Ccl9 C-C motif chemokine 9 in Mus musculus

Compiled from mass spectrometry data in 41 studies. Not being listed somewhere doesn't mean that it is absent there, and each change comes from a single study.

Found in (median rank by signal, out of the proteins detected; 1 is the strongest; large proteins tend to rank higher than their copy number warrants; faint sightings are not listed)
- blood basophils: no. 860 of 3700 (1 study)
- bone marrow-derived macrophages: no. 1600 of 6300 (3 studies, 1100 to 5000)
- peritoneal macrophages: no. 1600 of 6800 (1 study)
- RAW264.7 cells (Mus musculus with Streptococcus suis): no. 1100 of 2800 (1 study)
- synovial fluid: no. 930 of 2000 (1 study)
- immortalized bone marrow-derived macrophages: no. 1300 of 3500 (3 studies, 1200 to 3000)
- bronchoalveolar lavage fluid: no. 1000 of 1900 (2 studies, 190 to 1900)
- Paneth cells (Mus musculus with Salmonella enterica): no. 1700 of 4600 (1 study)
- cerebrospinal fluid: no. 1100 of 1800 (1 study)
- Paneth cells: no. 1700 of 4600 (1 study)
- Hoxb8-FL cells: no. 1400 of 2600 (1 study)
- BV-2 cells: no. 3200 of 8100 (1 study)
- hematopoietic progenitor cells: no. 3000 of 6600 (1 study)
- cultured microglia: no. 3800 of 7000 (1 study)
- splenic red pulp macrophages: no. 4100 of 6400 (1 study)
- J774A.1 cells: no. 4000 of 5900 (1 study)
- gonadal white adipocytes: no. 4600 of 7600 (1 study)
- blood myeloid cells: no. 4100 of 6000 (1 study)
- visceral adipose tissue: no. 5000 of 8700 (1 study)
- intestine: no. 5100 of 8000 (1 study)
- subcutaneous adipose tissue: no. 5800 of 8700 (1 study)

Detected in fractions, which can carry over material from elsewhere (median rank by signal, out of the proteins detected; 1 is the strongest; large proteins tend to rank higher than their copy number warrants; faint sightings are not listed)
- gonadal white adipocytes, culture medium: no. 770 of 6900 (1 study)
- bone marrow, membranes: no. 2000 of 8500 (1 study)

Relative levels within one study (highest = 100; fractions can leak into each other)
- BV-2 cells 100, cultured microglia 57

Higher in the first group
- 5 days after Trypanosoma brucei brucei infection vs before infection, in haptoglobin-knockout mice [blood plasma of haptoglobin-knockout mice]: quantified only in Hp-/-, infected (n=4)
- 12 days after Trypanosoma brucei brucei infection vs before infection, in haptoglobin-knockout mice [blood plasma of haptoglobin-knockout mice]: quantified only in Hp-/-, infected (n=3)
- Compound 27 Elovl1 inhibitor (7 days) vs vehicle [membrane fraction of bone marrow cells from INR leukemic mice co-cultured with bone marrow endothelial cells]: 2.5-fold (n=3)
- CD3/CD28 activation for 24 h vs non-stimulated, empty vector [primary CD4+ T cells from mice transduced with an empty vector]: quantified only in Control 24 h (n=4)
- CD3/CD28 activation for 48 h vs non-stimulated, empty vector [primary CD4+ T cells from mice transduced with an empty vector]: quantified only in Control 48 h (n=4)
- CD3/CD28 stimulation for 48 h vs not stimulated, Foxk1 knockout [CD8+ T cells from wild-type mice]: quantified only in KO 48 h (n=4)
- TCR restimulation (4 h) vs unstimulated [cytotoxic CD8+ T cells (CTL) generated in culture from P14 TCR-transgenic mouse lymphocytes]: quantified only in TCR 4 h (n=3)
- Hpb infection (day 14) vs naive, in mast cell ST2 cKO mice [duodenum of adult MCPT5Cre x ST2f/f mast cell ST2 conditional knockout mice]: 2.8-fold (n=4)
- LPS (6 h) vs untreated [immortalised bone marrow-derived macrophages (iBMDM) from mice, control sgRNA]: 2.4-fold (n=4)
- LPS (12 h) vs untreated [immortalised bone marrow-derived macrophages (iBMDM) from mice, control sgRNA]: 1.8-fold (n=4)
- Pam3CSK4 (100 ng/mL, 6 h) vs untreated [immortalized bone-marrow-derived macrophages from mice]: 3.2-fold (n=3)
- Pam3CSK4 priming then transfected Kdo2-lipid A vs untreated [immortalized bone-marrow-derived macrophages from mice]: 2.7-fold (n=3)
- Pam3CSK4 priming then transfected lipid IVa vs untreated [immortalized bone-marrow-derived macrophages from mice]: 2.4-fold (n=3)
- CDAHFD vs regular chow [liver of mice]: 1.6-fold (n=6)
- hepatocyte Tsc1 knockout with RagA GTP vs wild type [livers of adult female mice after 24 h fasting]: 2.5-fold (n=4)
- LPS (100 ng/ml, 24 h) vs untrained [macrophages differentiated in culture from mouse Hoxb8 progenitors with M-CSF]: 1.7-fold (n=4)
- heat stress vs control [mouse RAW264.7 macrophage cells]: 4.4-fold (n=3)
- IFN-γ and LPS (24 h) vs untreated [mouse RAW264.7 macrophage cell line]: 4.6-fold (n=3, technical repeats)
- LPS (24 h) vs untreated [serum-free culture medium (secretome) of mouse RAW 264.7 macrophage cells]: 4.2-fold (n=3)
- aged vs young, in males [tear fluid of C57BL/6 mice]: 2.4-fold (n=11)
- proximal tubule megalin deletion vs Cre-negative control, before cardiac arrest and CPR [24 h urine collections from adult LRP2(fl/fl);apoE-Cre mice]: 81-fold (n=2)

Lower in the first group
- trametinib plus nintedanib (7 days) vs untreated [secreted proteins in concentrated culture supernatant of mouse 9091 pancreatic cancer cells]: 2.3-fold (n=3)
- FOXK1 overexpression vs empty vector, both activated with CD3/CD28 for 24 h [primary CD4+ T cells from mice transduced with a Foxk1 vector vs primary CD4+ T cells from mice transduced with an empty vector]: 3.5-fold (n=4)
- FOXK1 overexpression vs empty vector, both activated with CD3/CD28 for 48 h [primary CD4+ T cells from mice transduced with a Foxk1 vector vs primary CD4+ T cells from mice transduced with an empty vector]: 6.7-fold (n=4)
- medium from Atg7 knockout adipocytes vs medium from wild type adipocytes, both on high-fat diet [medium conditioned for 24 h by gonadal white adipose tissue adipocytes from high-fat-diet-fed mice]: 5.6-fold (n=4)
- Slc6a6 (TauT) knockout vs wild type [Lin-negative leukemia stem cells sorted from spleens of leukemic mice]: 2-fold (n=5)
- repeated LPS stimulation (LPS-tolerant) vs single LPS stimulation [serum-free culture medium (secretome) of mouse RAW264.7 macrophages]: 8.1-fold (n=4)

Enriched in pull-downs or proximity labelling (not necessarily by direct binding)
- RACK2 pull-down vs beads without RACK2, both with 10 uM KIKIC peptide [pull-downs with avidin beads from mouse liver lysate]: 2.1-fold (n=2)